== Pseudomonas putida arcC (Carbamate kinase) [Q88P54] ==

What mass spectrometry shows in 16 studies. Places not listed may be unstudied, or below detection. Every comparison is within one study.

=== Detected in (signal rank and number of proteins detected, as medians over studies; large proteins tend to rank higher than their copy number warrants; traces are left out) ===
• cultured cells; #230 of 2000 (15 studies, middle half 110 to 390)

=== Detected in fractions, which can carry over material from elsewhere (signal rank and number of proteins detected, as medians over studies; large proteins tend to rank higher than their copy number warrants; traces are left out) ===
• cultured cells, membranes; #45 of 2400 (1 study)

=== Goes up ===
• membrane-enriched fraction of cultured Pseudomonas putida BIRD-1 ΔaepXVW mutant cells | 2-aminoethylphosphonate as sole phosphorus source vs low phosphate | 2.1× (n=3)
• Pseudomonas putida KT2440 wild-type strain cultures | acetate vs glucose as carbon source | 1.7× (n=3)
• Pseudomonas putida KT2440 wild-type strain cultures | glucose with acetate vs glucose alone | 1.8× (n=3)
• cells of engineered Pseudomonas putida KT2440 strains | evolved strain LSM1 vs parental strain JE3692, both in glucose minimal medium | 4.9× (n=4)
• Pseudomonas putida KT2440 isoprenol-producing CRISPRi strains | CRISPRi of PP_0812, PP_4189 vs control strain | 1.7× (n=3)
• Pseudomonas putida KT2440 isoprenol-producing CRISPRi strains | CRISPRi of PP_0813, PP_0814, PP_1769 vs control strain | 2.4× (n=3)
• Pseudomonas putida KT2440 isoprenol-producing CRISPRi strains | CRISPRi of PP_0813, PP_0814 vs control strain | 1.9× (n=3)
• Pseudomonas putida KT2440 isoprenol-producing CRISPRi strains | CRISPRi of PP_0813, PP_0815, PP_1317 vs control strain | 2.4× (n=3)
• Pseudomonas putida KT2440 CRISPRi strains engineered for isoprenol production | CRISPRi PP_0813+PP_0814+PP_0815 vs control strain | 1.8× (n=3)
• Pseudomonas putida KT2440 CRISPRi strains engineered for isoprenol production | CRISPRi PP_0814+PP_0815+PP_1506 vs control strain | 1.6× (n=3)

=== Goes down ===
• engineered Pseudomonas putida KT2440 strain grown in M9 minimal medium | p-coumarate added to D-alanine and L-malate vs D-alanine and L-malate alone | 1.5× (n=3)
• Pseudomonas putida KT2440 strain HGL0496 cultured in M9 glucose medium | isoprenol vs no isoprenol | 5.1× (n=3)
• Pseudomonas putida KT2440 strain HGL0500 cultured in M9 glucose medium | isoprenol vs no isoprenol | 7.2× (n=3)
• Pseudomonas putida KT2440 strain HGL0638 cultured in M9 glucose medium | isoprenol vs no isoprenol | 7.1× (n=3)
• Pseudomonas putida KT2440 strain HGL0640 cultured in M9 glucose medium | isoprenol vs no isoprenol | 3.3× (n=3)
• Pseudomonas putida KT2440 CRISPRi strains engineered for isoprenol production | CRISPRi PP_0368+PP_0751+PP_4189 vs control strain | 1.8× (n=3)
• Pseudomonas putida KT2440 cells | 50 uM PQQ vs DMSO, start-phase culture | 1.7× (n=4)
• genome-reduced Pseudomonas putida KT2440 SEM1.4 cells grown on acetate minimal medium | acetate-evolved clone vs parental strain, both grown in 100 mM acetate | 1.7× (n=4)
• genome-reduced Pseudomonas putida KT2440 SEM1.4 cells grown on acetate minimal medium | gacA E197K and fabB L77P double mutant vs parental strain, both grown in 100 mM acetate | 2.9× (n=4)